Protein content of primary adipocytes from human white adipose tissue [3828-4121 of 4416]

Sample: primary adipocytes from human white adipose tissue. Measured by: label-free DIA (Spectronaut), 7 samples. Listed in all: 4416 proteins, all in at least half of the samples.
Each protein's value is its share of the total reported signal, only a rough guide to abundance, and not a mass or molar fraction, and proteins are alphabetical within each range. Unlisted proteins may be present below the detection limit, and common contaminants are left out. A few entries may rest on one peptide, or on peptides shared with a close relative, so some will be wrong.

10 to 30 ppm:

| symbol | name |
| --- | --- |
| AMPD3 | AMP deaminase 3 |
| DOK1 | Docking protein 1 |
| FEZ2 | Fasciculation and elongation protein zeta-2 |
| GNL1 | Guanine nucleotide-binding protein-like 1 |
| HPCAL1 | Hippocalcin-like protein 1 |
| HSCB | Iron-sulfur cluster co-chaperone protein HscB |
| NIBAN2 | Protein Niban 2 |
| SZRD1 | SUZ RNA-binding domain-containing |
| TCEA1 | Transcription elongation factor A protein 1 |

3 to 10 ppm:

| symbol | protein |
| --- | --- |
| ABCA1 | Phospholipid-transporting ATPase ABCA1 |
| ABCF2 | ATP-binding cassette sub-family F member 2 |
| ABR | Active breakpoint cluster region-related protein |
| ACAD10 | Acyl-CoA dehydrogenase family member 10 |
| ACBD6 | Acyl-CoA-binding domain-containing protein 6 |
| ADAM17 | Disintegrin and metalloproteinase domain-containing protein 17 |
| ADAR | Double-stranded RNA-specific adenosine deaminase |
| ADPRH | ADP-ribosylhydrolase ARH1 |
| ADSS2 | Adenylosuccinate synthetase isozyme 2 |
| AK6 | Adenylate kinase isoenzyme 6 |
| ALG3 | Dol-P-Man:Man(5)GlcNAc(2)-PP-Dol alpha-1,3-mannosyltransferase |
| ALOX5AP | Arachidonate 5-lipoxygenase-activating protein |
| ALPL | Alkaline phosphatase, tissue-nonspecific isozyme |
| AMFR | E3 ubiquitin-protein ligase AMFR |
| ANAPC5 | Anaphase-promoting complex subunit 5 |
| ANKRD13A | Ankyrin repeat domain-containing protein 13A |
| ARAP1 | Arf-GAP with Rho-GAP domain, ANK repeat and PH domain-containing protein 1 |
| ARFGEF1 | Brefeldin A-inhibited guanine nucleotide-exchange protein 1 |
| ARFGEF2 | Brefeldin A-inhibited guanine nucleotide-exchange protein 2 |
| ARGLU1 | Arginine and glutamate-rich protein 1 |
| ARID1B | AT-rich interactive domain-containing protein 1B |
| ARL6 | ADP-ribosylation factor-like protein 6 |
| ARMCX2 | Armadillo repeat-containing X-linked protein 2 |
| ARMCX6 | Protein ARMCX6 |
| ARMH3 | Armadillo-like helical domain-containing protein 3 |
| ASCC1 | Activating signal cointegrator 1 complex subunit 1 |
| ASCC3 | Activating signal cointegrator 1 complex subunit 3 |
| ASDURF | ASNSD1 upstream open reading frame protein |
| ATL1 | Atlastin-1 |
| ATXN2L | Ataxin-2-like protein |
| B3GLCT | Beta-1,3-glucosyltransferase |
| BCKDK | Branched-chain alpha-ketoacid dehydrogenase kinase |
| BCR | Breakpoint cluster region protein |
| BICD2 | Protein bicaudal D homolog 2 |
| BID | BH3-interacting domain death agonist |
| BIRC6 | Dual E2 ubiquitin-conjugating enzyme/E3 ubiquitin-protein ligase BIRC6 |
| BORCS5 | BLOC-1-related complex subunit 5 |
| BTN2A1 | Butyrophilin subfamily 2 member A1 |
| BUD31 | Protein BUD31 homolog |
| C17orf75 | Protein Njmu-R1 |
| C4A | Complement C4-A |
| CBFB | Core-binding factor subunit beta |
| CBL | E3 ubiquitin-protein ligase CBL |
| CDK4 | Cyclin-dependent kinase 4 |
| CEP170 | Centrosomal protein of 170 kDa |
| CERS2 | Ceramide synthase 2 |
| CHERP | Calcium homeostasis endoplasmic reticulum protein |
| CHMP2B | Charged multivesicular body protein 2b |
| CHMP6 | Charged multivesicular body protein 6 |
| CHUK | Inhibitor of nuclear factor kappa-B kinase subunit alpha |
| CIAO3 | Cytosolic iron-sulfur assembly component 3 |
| CMTR1 | Cap-specific mRNA (nucleoside-2'-O-)-methyltransferase 1 |
| COG3 | Conserved oligomeric Golgi complex subunit 3 |
| COG4 | Conserved oligomeric Golgi complex subunit 4 |
| COL18A1 | Collagen alpha-1(XVIII) chain |
| CORO1A | Coronin-1A |
| COX14 | Cytochrome c oxidase assembly protein COX14 |
| CPVL | Probable serine carboxypeptidase CPVL |
| CSRP2 | Cysteine and glycine-rich protein 2 |
| CTSF | Cathepsin F |
| CUL4B | Cullin-4B |
| CUX1 | Homeobox protein cut-like 1 |
| CYP27A1 | Sterol 26-hydroxylase, mitochondrial |
| DCAF11 | DDB1- and CUL4-associated factor 11 |
| DHX30 | ATP-dependent RNA helicase DHX30 |
| DIP2B | Disco-interacting protein 2 homolog B |
| DNAJB7 | DnaJ homolog subfamily B member 7 |
| DNAJC10 | DnaJ homolog subfamily C member 10 |
| DNAJC7 | DnaJ homolog subfamily C member 7 |
| DNMBP | Dynamin-binding protein |
| DPP9 | Dipeptidyl peptidase 9 |
| DTD1 | D-aminoacyl-tRNA deacylase 1 |
| EDEM3 | ER degradation-enhancing alpha-mannosidase-like protein 3 |
| EIF2B2 | Translation initiation factor eIF2B subunit beta |
| EMP3 | Epithelial membrane protein 3 |
| EPS15L1 | Epidermal growth factor receptor substrate 15-like 1 |
| F8A1 | 40-kDa huntingtin-associated protein |
| FAM120C | Constitutive coactivator of PPAR-gamma-like protein 2 |
| FAM151A | Protein FAM151A |
| FAM3C | Protein FAM3C |
| FGGY | FGGY carbohydrate kinase domain-containing protein |
| FIG4 | Isoform of Q92562, Polyphosphoinositide phosphatase |
| FKBP7 | Peptidyl-prolyl cis-trans isomerase FKBP7 |
| FTO | Alpha-ketoglutarate-dependent dioxygenase FTO |
| GALK2 | N-acetylgalactosamine kinase |
| GC | Vitamin D-binding protein |
| GEMIN6 | Gem-associated protein 6 |
| GFER | FAD-linked sulfhydryl oxidase ALR |
| GJA1 | Gap junction alpha-1 protein |
| GK | Glycerol kinase |
| GSTA4 | Glutathione S-transferase A4 |
| GTPBP1 | GTP-binding protein 1 |
| GXYLT1 | Glucoside xylosyltransferase 1 |
| H3C1 | Histone H3.1 |
| HCCS | Holocytochrome c-type synthase |
| HCFC1 | Host cell factor 1 |
| HEMK2 | Methyltransferase HEMK2 |
| HGF | Hepatocyte growth factor |
| HLCS | Biotin--protein ligase |
| HRG | Histidine-rich glycoprotein |
| HYPK | Huntingtin-interacting protein K |
| IFITM3 | Interferon-induced transmembrane protein 3 |
| IGKC | Immunoglobulin kappa constant |
| IGLL5 | Immunoglobulin lambda-like polypeptide 5 |
| INTS2 | Integrator complex subunit 2 |
| IPO8 | Importin-8 |
| KBTBD11 | Kelch repeat and BTB domain-containing protein 11 |
| KIAA1217 | Sickle tail protein homolog |
| KIF13B | Kinesin-like protein KIF13B |
| LAMP2 | Lysosome-associated membrane glycoprotein 2 |
| LDLR | Low-density lipoprotein receptor |
| LIG3 | DNA ligase 3 |
| LLGL1 | Lethal(2) giant larvae protein homolog 1 |
| LMBRD1 | Lysosomal cobalamin transport escort protein LMBD1 |
| LRCH3 | DISP complex protein LRCH3 |
| LRSAM1 | E3 ubiquitin-protein ligase LRSAM1 |
| LSG1 | Large subunit GTPase 1 homolog |
| LSM12 | Protein LSM12 |
| LUC7L | Putative RNA-binding protein Luc7-like 1 |
| LUZP1 | Leucine zipper protein 1 |
| MACROD2 | ADP-ribose glycohydrolase MACROD2 |
| MACROH2A2 | Core histone macro-H2A.2 |
| MAGED2 | Melanoma-associated antigen D2 |
| MAN1A2 | Mannosyl-oligosaccharide 1,2-alpha-mannosidase IB |
| MANBAL | Protein MANBAL |
| MAP2K3 | Dual specificity mitogen-activated protein kinase kinase 3 |
| MAPK10 | Isoform of P53779, Mitogen-activated protein kinase |
| MCM3 | DNA replication licensing factor MCM3 |
| MDFIC | MyoD family inhibitor domain-containing protein |
| MIB1 | E3 ubiquitin-protein ligase MIB1 |
| MOCS1 | Molybdenum cofactor biosynthesis protein 1 |
| MRM3 | rRNA methyltransferase 3, mitochondrial |
| MRPL28 | Large ribosomal subunit protein bL28m |
| MRPL46 | Large ribosomal subunit protein mL46 |
| MRPS24 | Small ribosomal subunit protein uS3m |
| MRPS25 | Small ribosomal subunit protein mS25 |
| MTMR9 | Myotubularin-related protein 9 |
| MTPAP | Poly(A) RNA polymerase, mitochondrial |
| MVK | Mevalonate kinase |
| MYCBP | c-Myc-binding protein |
| MYO1E | Unconventional myosin-Ie |
| NAA50 | N-alpha-acetyltransferase 50 |
| NAALADL2 | Inactive N-acetylated-alpha-linked acidic dipeptidase-like protein 2 |
| NAV3 | Neuron navigator 3 |
| NCEH1 | Neutral cholesterol ester hydrolase 1 |
| NDUFAF1 | Complex I intermediate-associated protein 30, mitochondrial |
| NEU1 | Sialidase-1 |
| NFAT5 | Nuclear factor of activated T-cells 5 |
| NMNAT1 | Nicotinamide/nicotinic acid mononucleotide adenylyltransferase 1 |
| NOP2 | 28S rRNA (cytosine(4447)-C(5))-methyltransferase |
| NRBF2 | Nuclear receptor-binding factor 2 |
| NSUN2 | RNA cytosine C(5)-methyltransferase NSUN2 |
| NTMT1 | N-terminal Xaa-Pro-Lys N-methyltransferase 1 |
| NUDT15 | Nucleotide triphosphate diphosphatase NUDT15 |
| NUMBL | Numb-like protein |
| NUP188 | Nucleoporin NUP188 |
| NUP214 | Nuclear pore complex protein Nup214 |
| NUP37 | Nucleoporin Nup37 |
| NUP88 | Nuclear pore complex protein Nup88 |
| OASL | 2'-5'-oligoadenylate synthase-like protein |
| OSBPL10 | Oxysterol-binding protein-related protein 10 |
| OSGEP | tRNA N6-adenosine threonylcarbamoyltransferase |
| OSGEPL1 | tRNA N6-adenosine threonylcarbamoyltransferase, mitochondrial |
| OTUD7B | OTU domain-containing protein 7B |
| PACS2 | Phosphofurin acidic cluster sorting protein 2 |
| PACSIN3 | Protein kinase C and casein kinase substrate in neurons protein 3 |
| PAPSS2 | Bifunctional 3'-phosphoadenosine 5'-phosphosulfate synthase 2 |
| PARP4 | Protein mono-ADP-ribosyltransferase PARP4 |
| PCID2 | PCI domain-containing protein 2 |
| PCMTD1 | Protein-L-isoaspartate O-methyltransferase domain-containing protein 1 |
| PCOLCE2 | Procollagen C-endopeptidase enhancer 2 |
| PDCL3 | Phosducin-like protein 3 |
| PDLIM4 | PDZ and LIM domain protein 4 |
| PDS5A | Sister chromatid cohesion protein PDS5 homolog A |
| PDS5B | Sister chromatid cohesion protein PDS5 homolog B |
| PECAM1 | Platelet endothelial cell adhesion molecule |
| PELP1 | Proline-, glutamic acid- and leucine-rich protein 1 |
| PHF5A | PHD finger-like domain-containing protein 5A |
| PKN1 | Serine/threonine-protein kinase N1 |
| PPIP5K1 | Inositol hexakisphosphate and diphosphoinositol-pentakisphosphate kinase 1 |
| PPL | Periplakin |
| PPM1G | Protein phosphatase 1G |
| PRKD1 | Serine/threonine-protein kinase D1 |
| PRPF40A | Pre-mRNA-processing factor 40 homolog A |
| PRPF6 | Pre-mRNA-processing factor 6 |
| PRPSAP2 | Phosphoribosyl pyrophosphate synthase-associated protein 2 |
| PRUNE1 | Exopolyphosphatase PRUNE1 |
| PRXL2B | Prostamide/prostaglandin F synthase |
| PSMB9 | Proteasome subunit beta type-9 |
| PSPC1 | Paraspeckle component 1 |
| PTMA | Prothymosin alpha |
| RAB11FIP5 | Isoform of Q9BXF6, Rab11 family-interacting protein 5 |
| RABL2A/RABL2B | Rab-like protein 2A |
| RBM25 | RNA-binding protein 25 |
| RBSN | Rabenosyn-5 |
| RCC1L | RCC1-like G exchanging factor-like protein |
| RETREG2 | Reticulophagy regulator 2 |
| RFC4 | Replication factor C subunit 4 |
| RHOG | Rho-related GTP-binding protein RhoG |
| RNF214 | RING finger protein 214 |
| RPL29 | Large ribosomal subunit protein eL29 |
| RPP30 | Ribonuclease P protein subunit p30 |
| RPRD1A | Regulation of nuclear pre-mRNA domain-containing protein 1A |
| RRM2B | Ribonucleoside-diphosphate reductase subunit M2 B |
| RSC1A1 | Regulatory solute carrier protein family 1 member 1 |
| SAFB2 | Scaffold attachment factor B2 |
| SART3 | Spliceosome associated factor 3, U4/U6 recycling protein |
| SCAF8 | SR-related and CTD-associated factor 8 |
| SCAI | Protein SCAI |
| SEPHS2 | Selenide, water dikinase 2 |
| SERINC3 | Serine incorporator 3 |
| SGPL1 | Sphingosine-1-phosphate lyase 1 |
| SGSH | N-sulphoglucosamine sulphohydrolase |
| SH2D4A | SH2 domain-containing protein 4A |
| SIRPA | Tyrosine-protein phosphatase non-receptor type substrate 1 |
| SLAIN2 | SLAIN motif-containing protein 2 |
| SLC20A2 | Sodium-dependent phosphate transporter 2 |
| SLC30A9 | Proton-coupled zinc antiporter SLC30A9, mitochondrial |
| SLC35E1 | Solute carrier family 35 member E1 |
| SLIT3 | Slit homolog 3 protein |
| SMAP2 | Stromal membrane-associated protein 2 |
| SMARCA1 | SWI/SNF-related matrix-associated actin-dependent regulator of chromatin subfamily A member 1 |
| SMARCA2 | SWI/SNF-related matrix-associated actin-dependent regulator of chromatin subfamily A member 2 |
| SMARCC2 | SWI/SNF complex subunit SMARCC2 |
| SMC1A | Structural maintenance of chromosomes protein 1A |
| SMC3 | Structural maintenance of chromosomes protein 3 |
| SNAPIN | SNARE-associated protein Snapin |
| SNRPB2 | U2 small nuclear ribonucleoprotein B'' |
| SNRPC | U1 small nuclear ribonucleoprotein C |
| SNW1 | SNW domain-containing protein 1 |
| SPART | Spartin |
| SRSF11 | Serine/arginine-rich splicing factor 11 |
| STAG1 | Cohesin subunit SA-1 |
| STEAP3 | Metalloreductase STEAP3 |
| SUPT5H | Transcription elongation factor SPT5 |
| SYDE1 | Rho GTPase-activating protein SYDE1 |
| SYNE2 | Nesprin-2 |
| TANK | TRAF family member-associated NF-kappa-B activator |
| TARS3 | Threonine--tRNA ligase 2, cytoplasmic |
| TBCE | Tubulin-specific chaperone E |
| TBRG4 | FAST kinase domain-containing protein 4 |
| TDRKH | Tudor and KH domain-containing protein |
| TEX264 | Testis-expressed protein 264 |
| TFIP11 | Tuftelin-interacting protein 11 |
| TGFBR2 | TGF-beta receptor type-2 |
| THRAP3 | Thyroid hormone receptor-associated protein 3 |
| TMCO4 | Transmembrane and coiled-coil domain-containing protein 4 |
| TMEM222 | Transmembrane protein 222 |
| TMEM50A | Transmembrane protein 50A |
| TMPO | Lamina-associated polypeptide 2, isoforms beta/gamma |
| TMTC1 | Protein O-mannosyl-transferase TMTC1 |
| TNXB | Tenascin-X |
| TPP1 | Tripeptidyl-peptidase 1 |
| TPST2 | Protein-tyrosine sulfotransferase 2 |
| TRAF2 | TNF receptor-associated factor 2 |
| TRHDE | Thyrotropin-releasing hormone-degrading ectoenzyme |
| TRIM26 | Tripartite motif-containing protein 26 |
| TRMT11 | tRNA (guanine(10)-N(2))-methyltransferase TRMT11 |
| TSC22D2 | TSC22 domain family protein 2 |
| UBE2F | NEDD8-conjugating enzyme UBE2F |
| UBE3B | Ubiquitin-protein ligase E3B |
| UQCC4 | Ubiquinol-cytochrome c reductase complex assembly factor 4 |
| UQCR10 | Cytochrome b-c1 complex subunit 9 |
| USP10 | Ubiquitin carboxyl-terminal hydrolase 10 |
| USP13 | Ubiquitin carboxyl-terminal hydrolase 13 |
| VAMP4 | Vesicle-associated membrane protein 4 |
| VASN | Vasorin |
| VCPIP1 | Deubiquitinating protein VCPIP1 |
| VIPAS39 | Spermatogenesis-defective protein 39 homolog |
| VIRMA | Protein virilizer homolog |
| VPS8 | Vacuolar protein sorting-associated protein 8 homolog |
| WDR35 | WD repeat-containing protein 35 |
| WDR48 | WD repeat-containing protein 48 |
| WDR81 | WD repeat-containing protein 81 |
| XYLB | Xylulose kinase |
| YLPM1 | YLP motif-containing protein 1 |
| YTHDC2 | 3'-5' RNA helicase YTHDC2 |
| YTHDF1 | YTH domain-containing family protein 1 |
| ZC3H7A | Zinc finger CCCH domain-containing protein 7A |
| ZC3HC1 | Zinc finger C3HC-type protein 1 |
| ZFPL1 | Zinc finger protein-like 1 |
| ZFYVE16 | Zinc finger FYVE domain-containing protein 16 |
| ZPR1 | Zinc finger protein ZPR1 |
| ZYG11B | Protein zyg-11 homolog B |
| ZZEF1 | Zinc finger ZZ-type and EF-hand domain-containing protein 1 |